Zhx1 Zinc fingers and homeoboxes protein 1, Mus musculus [P70121]

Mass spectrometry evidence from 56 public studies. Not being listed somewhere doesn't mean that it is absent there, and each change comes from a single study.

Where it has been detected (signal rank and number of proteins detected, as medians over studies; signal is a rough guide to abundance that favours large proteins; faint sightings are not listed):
- IMG microglial cells  rank 660 of 8100 (1 study)
- cerebellum  rank 2700 of 6800 (2 studies, 2000 to 3400)
- cortical neurons  rank 4200 of 8600 (1 study)
- cancer-associated fibroblasts  rank 3400 of 5500 (1 study)
- MH22a cells  rank 3800 of 6300 (1 study)
- Th17 cells  rank 3700 of 6000 (1 study)
- microglia  rank 4100 of 7000 (5 studies, 3400 to 4900)
- Th2 cells  rank 4100 of 7100 (1 study)
- CD8+ T cells  rank 4000 of 6700 (3 studies, 3500 to 4600)
- brown adipose tissue  rank 3600 of 5300 (1 study)
- blood progenitor cells  rank 4600 of 8300 (1 study)
- bone marrow inflammatory monocytes  rank 4100 of 6700 (1 study)
- hypothalamus  rank 4100 of 6300 (1 study)
- B16-F10 cells  rank 4400 of 7400 (1 study)
- Hepa 1-6 cells  rank 4600 of 7800 (1 study)
- astrocytes  rank 4300 of 6800 (2 studies, 3500 to 5200)
- ovary  rank 4000 of 5900 (1 study)
- spinal cord macrophages  rank 4900 of 8400 (1 study)
- glomeruli  rank 5300 of 9700 (1 study)
- pancreatic islets  rank 4900 of 8500 (2 studies, 4600 to 5200)
- striatum  rank 4700 of 7700 (2 studies, 3800 to 5700)
- lymph node T cells  rank 4500 of 7000 (1 study)
- MutuDC cells  rank 4400 of 6400 (1 study)
- liver  rank 4700 of 7200 (9 studies, middle half 3500 to 5900)
- hepatocytes  rank 5100 of 7700 (2 studies, 4900 to 5200)
- bone marrow-derived macrophages  rank 5200 of 7800 (1 study)
- T cells  rank 5100 of 7400 (1 study)
- kidney  rank 5800 of 8700 (2 studies, 4700 to 6900)
- embryonic fibroblasts  rank 6000 of 9000 (1 study)
- brain  rank 7000 of 11000 (1 study)

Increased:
- rapamycin vs no rapamycin, both with anti-IgM + anti-CD40 + IL-4 [primary B cells from mouse lymph nodes, activated in culture]: 2.7-fold (n=3)
- LPS and IL-4 (24 h) vs naive [CD19+ B cells sorted from lymph nodes of adult C57BL/6 mice]: 3.7-fold (n=3)
- anti-CD40 + IL-4 (40 h) vs naive [B cells purified from lymph nodes of adult C57BL/6 mice]: 2.6-fold (n=3)
- wild-type C. rodentium-attached cells (6 dpi) vs uninfected [EpCAM+ colonic epithelial cells sorted from distal colon of C57BL/6 mice]: 1.4-fold (n=3)
- Usp30 knockout vs wild type, both restimulated with anti-CD3 for 4.5 h plus cycloheximide [in vitro activated cytotoxic T lymphocytes from mouse, maintained in IL-2]: 6.8-fold (n=4)
- zygotene vs leptotene spermatocytes [sorted male germ cells from mouse testis]: 4.8-fold (n=3)

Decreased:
- anti-IgM (40 h) vs naive [B cells purified from lymph nodes of adult C57BL/6 mice]: 7.8-fold (n=3)
- IgE and IL-33 vs untreated [cultured primary mouse mast cells]: 1.8-fold (n=4)
- IL-4 and IL-33 vs untreated [cultured primary mouse mast cells]: 2.4-fold (n=4)
- IgE, IL-4 and IL-33 vs untreated [cultured primary mouse mast cells]: 2.4-fold (n=4)
- low arginine vs normal arginine medium, both with DMSO [mouse MBEC4 brain microvascular endothelial cells]: 2.2-fold (n=3)
- Ndufs4 knockout vs non-targeting control [allograft tumors of mouse melanoma cells grown in C57BL/6 mice]: 1.4-fold (n=4)

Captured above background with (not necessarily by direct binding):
- HA-IKZF1 wild-type pull-down vs control cells pull-down [anti-HA pull-downs from mouse B3 pre-B cells]: 55-fold (n=3)

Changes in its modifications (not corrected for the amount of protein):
- S202 phosphorylation (P70121): pilocarpine-induced status epilepticus vs mock treatment, both 4 h after, diazepam given to both [hippocampus of adult male C57BL/6N mice]: 2.4-fold higher (n=4)
- S47 phosphorylation (P70121): day 3 vs day 1 after plating, Erk1 R84H [mouse NIH3T3 cell clones stably expressing human Erk1]: 2.2-fold higher (n=3)
- S48 phosphorylation (P70121): day 3 vs day 1 after plating, Erk1 R84H [mouse NIH3T3 cell clones stably expressing human Erk1]: 2.2-fold higher (n=3)
- S635 phosphorylation (P70121): dexamethasone vs untreated, both insulin-stimulated [mouse 3T3-L1 adipocytes differentiated in culture]: 1.7-fold lower (n=4)
- S639 phosphorylation (P70121): dexamethasone vs untreated, both unstimulated [mouse 3T3-L1 adipocytes differentiated in culture]: 1.6-fold lower (n=4)
- S639 phosphorylation (P70121): JAK2 V617F vs wild-type JAK2, both untreated [mouse Ba/F3 pro-B cells expressing JAK2]: quantified only in WT untreated (n=4)
- S640 phosphorylation (P70121): Ybx1 shRNA knockdown vs non-targeting shRNA [mouse Ba/F3 pro-B cells expressing JAK2 V617F]: 1.8-fold lower (n=4)
- S647 phosphorylation (P70121): 32 °C vs 37 °C, both in 350 mOsm/l medium [quiescent primary lung fibroblasts from mice, grown to confluence in culture]: 1.7-fold higher (n=2)
- S648 phosphorylation (P70121): JAK2 V617F vs wild-type JAK2, both untreated [mouse Ba/F3 pro-B cells expressing JAK2]: 11-fold lower (n=4)
- S648 phosphorylation (P70121): ruxolitinib and EPO vs EPO alone, wild-type JAK2 [mouse Ba/F3 pro-B cells expressing JAK2]: 21-fold lower (n=4)
- T653 phosphorylation (P70121): antimycin A vs untreated, both insulin-stimulated [mouse 3T3-L1 adipocytes differentiated in culture]: 2.2-fold higher (n=4)